Kcnh2 Voltage-gated inwardly rectifying potassium channel KCNH2, Mus musculus

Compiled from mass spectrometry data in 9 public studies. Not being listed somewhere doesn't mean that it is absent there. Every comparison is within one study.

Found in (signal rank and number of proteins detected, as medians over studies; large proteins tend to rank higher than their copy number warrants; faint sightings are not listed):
retina — no. 4400 of 7500 (2 studies, 4300 to 4500)
heart — no. 4200 of 6000 (1 study)
spinal cord — no. 4700 of 6900 (1 study)
brain — no. 5700 of 9900 (1 study)
primary neurons — no. 5800 of 9200 (1 study)
thalamus — no. 5800 of 8800 (1 study)

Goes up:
4 weeks vs 1 week of age, in brain of C57BL/6J mice: 1.7x (n=9)

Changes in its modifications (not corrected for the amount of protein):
S322 phosphorylation (O35219): etoposide (0.5 µM, 4 h) vs untreated, in mouse embryonic stem cells grown in SILAC medium: 1.7x higher (n=2)